## Protein changes in human HFFF-TERT fibroblasts 8 h after modified vaccinia Ankara infection

Telomerase-immortalised human foreskin fibroblasts were infected with modified vaccinia Ankara (MVA), an attenuated vaccinia strain that expresses early, intermediate and late genes in human cells but fails to assemble infectious progeny. Cells were harvested 8 h after infection and compared with mock-infected cells harvested at 12 h.

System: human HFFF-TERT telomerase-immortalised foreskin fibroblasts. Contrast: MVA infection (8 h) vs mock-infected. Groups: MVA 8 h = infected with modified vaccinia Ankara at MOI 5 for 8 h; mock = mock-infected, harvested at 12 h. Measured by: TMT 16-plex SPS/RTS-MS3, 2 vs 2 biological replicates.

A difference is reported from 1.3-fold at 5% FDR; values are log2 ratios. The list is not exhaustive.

Of 5593 proteins compared, 122 were higher and 150 lower in “MVA 8 h” than in “mock”.

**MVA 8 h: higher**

| Gene name | Protein | Organism | Log2 ratio | q |
| --- | --- | --- | --- | --- |
| MVA017 | Putative 20.8k protein | Vaccinia virus | +7.0 | 0.006 |
| OPG116 | Uracil-DNA glycosylase | Vaccinia virus | +6.3 | 0.02 |
| OPG112 | Late protein OPG112 | Vaccinia virus | +5.5 | 7e-05 |
| MVA144 | EEV glycoprotein | Vaccinia virus | +5.3 | 0.005 |
| MVA074 | Putative 49.8k protein | Vaccinia virus | +5.0 | 0.003 |
| OPG094 | Entry-fusion complex protein OPG094 | Vaccinia virus | +5.0 | 0.003 |
| MVA153 | 30 kDa secreted glycoprotein | Vaccinia virus | +4.9 | 0.0003 |
| MVA095 | Late gene transcription factor VLTF-4 | Vaccinia virus | +4.9 | 7e-05 |
| MVA115 | 39kDa core protein | Vaccinia virus | +4.8 | 7e-05 |
| MVA117 | Putative 43.1k protein | Vaccinia virus | +4.8 | 0.0001 |
| OPG119 | DNA-directed RNA polymerase 18 kDa subunit | Vaccinia virus | +4.7 | 0.03 |
| ACAM3000_MVA_085 | Virion protein | Vaccinia virus | +4.7 | 0.004 |
| OPG093 | Late transcription factor 1 | Vaccinia virus | +4.7 | 0.002 |
| OPG044 | Protein K7 | Vaccinia virus | +4.6 | 0.02 |
| OPG201 | Interleukin-1-binding protein | Vaccinia virus | +4.6 | 0.02 |
| MVA162R | Protein A49 | Vaccinia virus | +4.6 | 0.008 |
| OPG077 | Telomere-binding protein OPG077 | Vaccinia virus | +4.6 | 7e-05 |
| OPG084 | RNA helicase NPH-II | Vaccinia virus | +4.6 | 0.0002 |
| MVA145 | EEV glycoprotein | Vaccinia virus | +4.6 | 0.0002 |
| MVA091 | Protein tyrosine/serin phosphatase | Vaccinia virus | +4.5 | 0.0008 |
| OPG125 | Scaffold protein OPG125 | Vaccinia virus | +4.5 | 0.0006 |
| MVA128 | 23k IMV membrane protein | Vaccinia virus | +4.5 | 0.0002 |
| MVA037 | IActA-like proline repeat-containing protein | Vaccinia virus | +4.4 | 0.001 |
| MVA093 | IMV heparin binding surface protein | Vaccinia virus | +4.3 | 7e-05 |
| OPG138 | 25 kDa core protein OPG138 | Vaccinia virus | +4.3 | 0.0008 |
| ACAM3000_MVA_176 | Soluble interferon-gamma receptor-like | Vaccinia virus | +4.3 | 0.0002 |
| MVA185 | Putative 39.6k protein | Vaccinia virus | +4.3 | 0.006 |
| OPG190 | Protein OPG190 | Vaccinia virus | +4.2 | 7e-05 |
| OPG085 | Metalloendopeptidase OPG085 | Vaccinia virus | +4.2 | 0.04 |
| MVA083 | 25 kDa major core protein | Vaccinia virus | +4.2 | 7e-05 |
| RAP94 | RNA polymerase-associated transcription-specificity factor RAP94 | Vaccinia virus | +4.1 | 0.002 |
| VLTF2 | Viral late gene transcription factor 2 | Vaccinia virus | +4.0 | 0.001 |
| MVA159 | Putative 27.6k protein | Vaccinia virus | +4.0 | 9e-05 |
| OPG088 | Glutaredoxin-2 | Vaccinia virus | +4.0 | 0.0007 |
| MVA114 | Major core protein 4b | Vaccinia virus | +3.9 | 9e-05 |
| OPG057 | Envelope phospholipase OPG057 | Vaccinia virus | +3.9 | 0.0006 |
| MVA050 | Double-stranded RNA binding protein | Vaccinia virus | +3.9 | 9e-05 |
| MVA064 | 30k DNA binding phosphoprotein | Vaccinia virus | +3.9 | 0.0002 |
| MVA127L | Virion membrane protein A16 | Vaccinia virus | +3.9 | 0.006 |
| MVA129R | Transcript termination protein A18 | Vaccinia virus | +3.9 | 0.0007 |
| OPG080 | Ribonucleoside-diphosphate reductase large subunit | Vaccinia virus | +3.9 | 0.0005 |
| OPG047 | Immune evasion protein OPG047 | Vaccinia virus | +3.8 | 0.004 |
| OPG099 | Entry-fusion complex associated protein OPG095 | Vaccinia virus | +3.8 | 0.005 |
| MVA142 | Putative 14.4k protein | Vaccinia virus | +3.8 | 0.001 |
| OPG075 | Glutaredoxin-1 | Vaccinia virus | +3.8 | 0.003 |
| MVA036 | Protein F7 | Vaccinia virus | +3.8 | 0.0002 |
| NPH1 | Nucleoside triphosphatase I | Vaccinia virus | +3.8 | 0.008 |
| OPG187 | B1 kinase | Vaccinia virus | +3.8 | 0.003 |
| MVA138 | 14k membrane protein | Vaccinia virus | +3.8 | 0.0009 |
| MVA006L | Protein C10 | Vaccinia virus | +3.7 | 0.009 |
| MVA154R | Profilin | Vaccinia virus | +3.7 | 0.003 |
| MVA058 | Putative 14.9k protein | Vaccinia virus | +3.7 | 0.0005 |
| MVA008 | Interleukin-18-binding protein | Vaccinia virus | +3.7 | 9e-05 |
| OPG146 | Protein OPG146 | Vaccinia virus | +3.7 | 0.002 |
| OPG066 | DNA-directed RNA polymerase 30 kDa polypeptide | Vaccinia virus | +3.6 | 0.0008 |
| OPG027 | Interferon antagonist OPG027 | Vaccinia virus | +3.6 | 0.0003 |
| OPG127 | Viral late gene transcription factor 3 | Vaccinia virus | +3.6 | 0.01 |
| OPG174 | 3 beta-hydroxysteroid dehydrogenase/Delta 5-->4-isomerase | Vaccinia virus | +3.6 | 9e-05 |
| MVA133R | Holliday junction resolvase | Vaccinia virus | +3.6 | 0.005 |
| OPG063 | Poly(A) polymerase catalytic subunit | Vaccinia virus | +3.6 | 0.01 |
| ACAM3000_MVA_121 | Major core protein 4a precursor | Vaccinia virus | +3.6 | 9e-05 |
| OPG118 | Early transcription factor 70 kDa subunit | Vaccinia virus | +3.6 | 0.0006 |
| TOP1 | DNA topoisomerase 1B | Vaccinia virus | +3.6 | 0.004 |
| OPG040 | Superinfection exclusion protein | Vaccinia virus | +3.6 | 0.004 |
| OPG185 | Protein OPG185 | Vaccinia virus | +3.5 | 0.005 |
| MVA053 | Expressed protein with predicted Mr of 66,700 | Vaccinia virus | +3.5 | 0.01 |
| MVA068 | Topoisomerase II | Vaccinia virus | +3.5 | 0.002 |
| ACAM3000_MVA_187 | IFN-alpha/beta-receptor-like secreted glycoprotein | Vaccinia virus | +3.4 | 0.002 |
| OPG137 | Protein OPG137 | Vaccinia virus | +3.4 | 0.0005 |
| RPO35 | DNA-directed RNA polymerase 35 kDa subunit | Vaccinia virus | +3.4 | 9e-05 |
| MVA055 | Membrane protein | Vaccinia virus | +3.4 | 0.01 |
| OPG105 | DNA-directed RNA polymerase 147 kDa polypeptide | Vaccinia virus | +3.3 | 9e-05 |
| OPG133 | Early transcription factor 82 kDa subunit | Vaccinia virus | +3.3 | 0.006 |
| MVA179 | Putative 8.5k protein | Vaccinia virus | +3.3 | 0.01 |
| MVA021 | Alpha-amanitin sensitive protein | Vaccinia virus | +3.3 | 0.002 |
| MVA174 | Ankyrin-like | Vaccinia virus | +3.2 | 0.05 |
| MVA109L | mRNA-capping enzyme regulatory subunit | Vaccinia virus | +3.2 | 0.0003 |
| MVA186R | Ankyrin repeat protein B18 | Vaccinia virus | +3.2 | 0.005 |
| OPG071 | DNA polymerase | Vaccinia virus | +3.2 | 9e-05 |
| OPG113 | mRNA-capping enzyme catalytic subunit | Vaccinia virus | +3.1 | 0.0002 |
| MVA155 | Membrane glycoprotein | Vaccinia virus | +3.1 | 0.03 |
| MVA077L | Assembly protein G7 | Vaccinia virus | +3.1 | 0.004 |
| MVA047 | 11k DNA binding phosphoprotein | Vaccinia virus | +3.1 | 0.0006 |
| MVA132R | DNA polymerase processivity factor component A20 | Vaccinia virus | +3.1 | 0.001 |
| MVA046 | Protein F16 | Vaccinia virus | +3.0 | 0.0009 |
| MVA102 | Primase D5 | Vaccinia virus | +3.0 | 0.0002 |
| RPO132 | DNA-directed RNA polymerase 133 kDa polypeptide | Vaccinia virus | +3.0 | 9e-05 |
| MVA175 | 21kDa protein | Vaccinia virus | +3.0 | 0.0007 |
| OPG056 | Protein OPG056 | Vaccinia virus | +3.0 | 9e-05 |
| MVA099 | 16.9k structural protein | Vaccinia virus | +3.0 | 0.02 |
| VITF3L | Intermediate transcription factor 3 large subunit | Vaccinia virus | +3.0 | 0.003 |
| MVA113 | Putative 8.9k protein | Vaccinia virus | +3.0 | 0.001 |
| OPG180 | DNA ligase | Vaccinia virus | +3.0 | 0.0002 |
| MVA148 | Putative 29.8k protein | Vaccinia virus | +3.0 | 0.001 |
| OPG090 | DNA-directed RNA polymerase 7 kDa subunit | Vaccinia virus | +3.0 | 0.005 |
| OPG048 | Ribonucleoside-diphosphate reductase small chain | Vaccinia virus | +2.9 | 0.002 |
| OPG054 | Serine/threonine-protein kinase 2 | Vaccinia virus | +2.9 | 0.04 |
| MVA156 | Putative 8.8k protein | Vaccinia virus | +2.9 | 0.009 |
| OPG131 | DNA-directed RNA polymerase 19 kDa subunit | Vaccinia virus | +2.9 | 0.002 |
| MVA025 | DNA nicking-joining enzyme | Vaccinia virus | +2.9 | 0.001 |
| MVA072 | IBT-dependent protein | Vaccinia virus | +2.9 | 0.0008 |
| ACAM3000_MVA_033 | Pox_I6 domain-containing protein | Vaccinia virus | +2.9 | 0.005 |
| MVA143 | Putative 30.8k protein | Vaccinia virus | +2.8 | 0.04 |
| OPG046 | Deoxyuridine 5'-triphosphate nucleotidohydrolase | Vaccinia virus | +2.7 | 0.005 |
| OPG050 | Protein OPG050 | Vaccinia virus | +2.6 | 0.0009 |
| OPG102 | Cap-specific mRNA (nucleoside-2'-O-)-methyltransferase | Vaccinia virus | +2.6 | 0.0005 |
| MVA088 | DNA-directed RNA polymerase subunit | Vaccinia virus | +2.6 | 0.01 |
| TMK | Thymidylate kinase | Vaccinia virus | +2.5 | 0.003 |
| MVA049 | Putative 85.9k protein | Vaccinia virus | +2.5 | 0.02 |
| ACAM3000_MVA_052 | Protein E5 | Vaccinia virus | +2.3 | 0.003 |
| MVA057 | Sulfhydryl oxidase | Vaccinia virus | +2.3 | 0.0006 |
| ACAM3000_MVA_059 | CPXV078 protein | Vaccinia virus | +2.3 | 0.0008 |
| MVA019 | Putative 18.2k protein | Vaccinia virus | +2.2 | 0.003 |
| MVA147 | EEV membrane protein | Vaccinia virus | +2.1 | 0.0005 |
| OPG115 | Core protein OPG115 | Vaccinia virus | +2.0 | 0.001 |
| IFI44 | Interferon-induced protein 44 | Homo sapiens | +1.6 | 0.04 |
| OASL | 2'-5'-oligoadenylate synthase-like protein | Homo sapiens | +1.2 | 0.01 |
| IFIT2 | Interferon-induced protein with tetratricopeptide repeats 2 | Homo sapiens | +1.2 | 0.05 |
| JUN | Transcription factor Jun | Homo sapiens | +0.9 | 0.02 |
| PTGS2 | Prostaglandin G/H synthase 2 | Homo sapiens | +0.9 | 0.006 |
| SLC8A1 | Sodium/calcium exchanger 1 | Homo sapiens | +0.7 | 0.03 |
| ANLN | Anillin | Homo sapiens | +0.5 | 0.05 |

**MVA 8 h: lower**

| Gene | Protein name | Log2 ratio | q |
| --- | --- | --- | --- |
| TIMP1 | Metalloproteinase inhibitor 1 | -2.9 | 0.02 |
| SPARC | SPARC | -2.7 | 0.0008 |
| PCOLCE | Procollagen C-endopeptidase enhancer 1 | -2.6 | 0.003 |
| FSTL1 | Follistatin-related protein 1 | -2.4 | 0.005 |
| COL1A1 | Collagen alpha-1(I) chain | -2.4 | 0.006 |
| C1R | Complement C1r subcomponent | -2.3 | 0.01 |
| LUM | Lumican | -2.2 | 0.0007 |
| MAGED1 | Melanoma-associated antigen D1 | -2.2 | 0.001 |
| FBXO22 | F-box only protein 22 | -2.2 | 0.002 |
| COL2A1 | Collagen alpha-1(II) chain | -2.1 | 0.008 |
| MASP1 | Mannan-binding lectin serine protease 1 | -2.1 | 0.0009 |
| IGFBP7 | Insulin-like growth factor-binding protein 7 | -2.0 | 0.003 |
| C3orf38 | Uncharacterized protein C3orf38 | -2.0 | 0.004 |
| COL1A2 | Collagen alpha-2(I) chain | -2.0 | 0.002 |
| DCN | Decorin | -1.9 | 0.002 |
| NUP58 | Nucleoporin p58/p45 | -1.8 | 0.04 |
| OLFML3 | Olfactomedin-like protein 3 | -1.8 | 0.004 |
| LAMA2 | Laminin subunit alpha-2 | -1.8 | 0.002 |
| NUP54 | Nucleoporin p54 | -1.8 | 0.008 |
| APP | Amyloid-beta precursor protein | -1.7 | 0.002 |
| SVEP1 | Sushi, von Willebrand factor type A, EGF and pentraxin domain-containing protein 1 | -1.6 | 0.01 |
| TXNIP | Thioredoxin-interacting protein | -1.6 | 0.02 |
| GLG1 | Golgi apparatus protein 1 | -1.5 | 0.02 |
| THBS2 | Thrombospondin-2 | -1.5 | 0.04 |
| RRP36 | Ribosomal RNA processing protein 36 homolog | -1.5 | 0.005 |
| BGN | Biglycan | -1.5 | 0.02 |
| ECM1 | Extracellular matrix protein 1 | -1.5 | 0.003 |
| SCAPER | S phase cyclin A-associated protein in the endoplasmic reticulum | -1.5 | 0.01 |
| RTL8C | Retrotransposon Gag-like protein 8C | -1.5 | 0.004 |
| CDC20 | Cell division cycle protein 20 homolog | -1.5 | 0.02 |
| NUP62 | Nuclear pore glycoprotein p62 | -1.5 | 0.01 |
| FBN1 | Fibrillin-1 | -1.4 | 0.004 |
| ITGBL1 | Integrin beta-like protein 1 | -1.4 | 0.01 |
| THBS1 | Thrombospondin-1 | -1.4 | 0.0008 |
| SCD | Stearoyl-CoA desaturase | -1.4 | 0.05 |
| TNFRSF1A | Tumor necrosis factor receptor superfamily member 1A | -1.4 | 0.003 |
| MCM3AP | Germinal-center associated nuclear protein | -1.4 | 0.02 |
| ENPP2 | Autotaxin | -1.4 | 0.002 |
| COL3A1 | Collagen alpha-1(III) chain | -1.4 | 0.0008 |
| CEP78 | Centrosomal protein of 78 kDa | -1.3 | 0.006 |
| TBX3 | T-box transcription factor TBX3 | -1.3 | 0.01 |
| LONP2 | Lon protease homolog 2, peroxisomal | -1.3 | 0.004 |
| DDX54 | ATP-dependent RNA helicase DDX54 | -1.3 | 0.004 |
| C14orf119 | Uncharacterized protein C14orf119 | -1.2 | 0.004 |
| TWSG1 | Twisted gastrulation protein homolog 1 | -1.2 | 0.006 |
| SEMA7A | Semaphorin-7A | -1.2 | 0.01 |
| MMP2 | 72 kDa type IV collagenase | -1.2 | 0.008 |
| FBN2 | Fibrillin-2 | -1.2 | 0.001 |
| VASN | Vasorin | -1.2 | 0.003 |
| TSPYL1 | Testis-specific Y-encoded-like protein 1 | -1.2 | 0.006 |
| SIL1 | Nucleotide exchange factor SIL1 | -1.2 | 0.02 |
| COL12A1 | Collagen alpha-1(XII) chain | -1.2 | 0.002 |
| SERPINE1 | Plasminogen activator inhibitor 1 | -1.2 | 0.002 |
| ANGPTL2 | Angiopoietin-related protein 2 | -1.2 | 0.01 |
| TRPC4 | Short transient receptor potential channel 4 | -1.2 | 0.01 |
| CLIP4 | CAP-Gly domain-containing linker protein 4 | -1.2 | 0.02 |
| LAMA1 | Laminin subunit alpha-1 | -1.1 | 0.03 |
| LAMB2 | Laminin subunit beta-2 | -1.1 | 0.008 |
| GAS6 | Growth arrest-specific protein 6 | -1.1 | 0.03 |
| TERF1 | Telomeric repeat-binding factor 1 | -1.1 | 0.02 |
| CDR2 | Cerebellar degeneration-related protein 2 | -1.1 | 0.01 |
| PLAU | Urokinase-type plasminogen activator | -1.0 | 0.01 |
| PXDN | Peroxidasin homolog | -1.0 | 0.002 |
| FADS2 | Acyl-CoA 6-desaturase | -1.0 | 0.002 |
| TGOLN2 | Trans-Golgi network integral membrane protein 2 | -1.0 | 0.04 |
| MYCBP2 | E3 ubiquitin-protein ligase MYCBP2 | -1.0 | 0.002 |
| PTN | Pleiotrophin | -1.0 | 0.006 |
| GOLM1 | Golgi membrane protein 1 | -1.0 | 0.04 |
| LRIF1 | Ligand-dependent nuclear receptor-interacting factor 1 | -1.0 | 0.02 |
| GPC1 | Glypican-1 | -1.0 | 0.002 |
| ZER1 | Protein zer-1 homolog | -1.0 | 0.01 |
| THAP11 | THAP domain-containing protein 11 | -1.0 | 0.03 |
| CEP57 | Centrosomal protein of 57 kDa | -0.9 | 0.04 |
| CDC42EP3 | Cdc42 effector protein 3 | -0.9 | 0.006 |
| NUCB1 | Nucleobindin-1 | -0.9 | 0.002 |
| PDCD4 | Programmed cell death protein 4 | -0.9 | 0.02 |
| COL6A2 | Collagen alpha-2(VI) chain | -0.9 | 0.002 |
| GALNT5 | Polypeptide N-acetylgalactosaminyltransferase 5 | -0.9 | 0.04 |
| FUCA2 | Plasma alpha-L-fucosidase | -0.9 | 0.04 |
| COL6A1 | Collagen alpha-1(VI) chain | -0.9 | 0.003 |
| ATP6AP2 | Renin receptor | -0.9 | 0.03 |
| COL14A1 | Collagen alpha-1(XIV) chain | -0.9 | 0.02 |
| COL18A1 | Collagen alpha-1(XVIII) chain | -0.9 | 0.003 |
| COL5A1 | Collagen alpha-1(V) chain | -0.9 | 0.003 |
| CEBPB | CCAAT/enhancer-binding protein beta | -0.8 | 0.05 |
| LOXL2 | Lysyl oxidase homolog 2 | -0.8 | 0.006 |
| SDF4 | 45 kDa calcium-binding protein | -0.8 | 0.003 |
| CCDC80 | Coiled-coil domain-containing protein 80 | -0.8 | 0.02 |
| UBL5 | Ubiquitin-like protein 5 | -0.8 | 0.05 |
| NSUN5 | 28S rRNA (cytosine-C(5))-methyltransferase | -0.8 | 0.02 |
| NID2 | Nidogen-2 | -0.8 | 0.01 |
| RBM28 | RNA-binding protein 28 | -0.8 | 0.02 |
| SLIT2 | Slit homolog 2 protein | -0.8 | 0.004 |
| PHLDA3 | Pleckstrin homology-like domain family A member 3 | -0.8 | 0.01 |
| PHYH | Phytanoyl-CoA dioxygenase, peroxisomal | -0.8 | 0.02 |
| AMOTL2 | Angiomotin-like protein 2 | -0.7 | 0.04 |
| SEMA3C | Semaphorin-3C | -0.7 | 0.02 |
| ADAMTS1 | A disintegrin and metalloproteinase with thrombospondin motifs 1 | -0.7 | 0.006 |
| CMAS | N-acylneuraminate cytidylyltransferase | -0.7 | 0.02 |
| CTSL | Procathepsin L | -0.7 | 0.01 |
| COL6A3 | Collagen alpha-3(VI) chain | -0.7 | 0.004 |
| RPL7L1 | Ribosomal protein uL30-like | -0.7 | 0.01 |
| MFGE8 | Lactadherin | -0.7 | 0.02 |
| NSA2 | Ribosome biogenesis protein NSA2 homolog | -0.7 | 0.01 |
| SPIN1 | Spindlin-1 | -0.7 | 0.01 |
| CPD | Carboxypeptidase D | -0.7 | 0.03 |
| OS9 | Protein OS-9 | -0.7 | 0.04 |
| POLR2L | DNA-directed RNA polymerases I, II, and III subunit RPABC5 | -0.7 | 0.007 |
| CPXM2 | Inactive carboxypeptidase-like protein X2 | -0.7 | 0.03 |
| LTBP1 | Latent-transforming growth factor beta-binding protein 1 | -0.7 | 0.05 |
| POMP | Proteasome maturation protein | -0.7 | 0.01 |
| FLT1 | Vascular endothelial growth factor receptor 1 | -0.7 | 0.02 |
| POLR2A | DNA-directed RNA polymerase II subunit RPB1 | -0.7 | 0.008 |
| PRSS23 | Serine protease 23 | -0.7 | 0.03 |
| COL11A1 | Collagen alpha-1(XI) chain | -0.7 | 0.03 |
| MMP14 | Matrix metalloproteinase-14 | -0.7 | 0.02 |
| C19orf53 | Leydig cell tumor 10 kDa protein homolog | -0.6 | 0.02 |
| KNOP1 | Lysine-rich nucleolar protein 1 | -0.6 | 0.04 |
| RABAC1 | Prenylated Rab acceptor protein 1 | -0.6 | 0.05 |
| NUP214 | Nuclear pore complex protein Nup214 | -0.6 | 0.01 |
| C1orf198 | Uncharacterized protein C1orf198 | -0.6 | 0.02 |
| CUEDC2 | CUE domain-containing protein 2 | -0.6 | 0.03 |
| HDAC5 | Histone deacetylase 5 | -0.6 | 0.05 |
| PCNT | Pericentrin | -0.6 | 0.009 |
| MKRN2 | E3 ubiquitin-protein ligase makorin-2 | -0.6 | 0.02 |
| ZNFX1 | NFX1-type zinc finger-containing protein 1 | -0.6 | 0.03 |
| GREM1 | Gremlin-1 | -0.6 | 0.03 |
| RND3 | Rho-related GTP-binding protein RhoE | -0.6 | 0.02 |
| GLE1 | mRNA export factor GLE1 | -0.6 | 0.02 |
| HMGCS1 | Hydroxymethylglutaryl-CoA synthase, cytoplasmic | -0.6 | 0.03 |
| PSAP | Prosaposin | -0.6 | 0.008 |
| YTHDF2 | YTH domain-containing family protein 2 | -0.6 | 0.03 |
| CXCL12 | Stromal cell-derived factor 1 | -0.5 | 0.02 |
| NUP188 | Nucleoporin NUP188 | -0.5 | 0.03 |
| LIPA | Lysosomal acid lipase/cholesteryl ester hydrolase | -0.5 | 0.03 |
| NUP88 | Nuclear pore complex protein Nup88 | -0.5 | 0.01 |
| GLRX2 | Glutaredoxin-2, mitochondrial | -0.5 | 0.04 |
| UBXN6 | UBX domain-containing protein 6 | -0.5 | 0.02 |
| SERPINE2 | Glia-derived nexin | -0.5 | 0.05 |
| LAMC1 | Laminin subunit gamma-1 | -0.5 | 0.03 |
| SFRP1 | Secreted frizzled-related protein 1 | -0.5 | 0.01 |
| HSPB6 | Heat shock protein beta-6 | -0.5 | 0.03 |
| BICC1 | Protein bicaudal C homolog 1 | -0.5 | 0.03 |
| DDX52 | Probable ATP-dependent RNA helicase DDX52 | -0.5 | 0.03 |
| LRP1 | Prolow-density lipoprotein receptor-related protein 1 | -0.5 | 0.02 |
| FKBP8 | Peptidyl-prolyl cis-trans isomerase FKBP8 | -0.5 | 0.02 |
| ADAM9 | Disintegrin and metalloproteinase domain-containing protein 9 | -0.4 | 0.04 |
| DDX27 | Probable ATP-dependent RNA helicase DDX27 | -0.4 | 0.02 |
| PLA2G15 | Lysosomal phospholipase A and acyltransferase | -0.4 | 0.04 |
| NOSIP | Nitric oxide synthase-interacting protein | -0.4 | 0.02 |

Viral late proteins such as envelope glycoproteins, core proteins and membrane proteins now dominate the increases. On the host side, secreted matrix proteins (collagens, SPARC, lumican, decorin) decline, as do the nuclear pore components NUP58 and NUP54. Viral fold changes are measured against background in uninfected cells.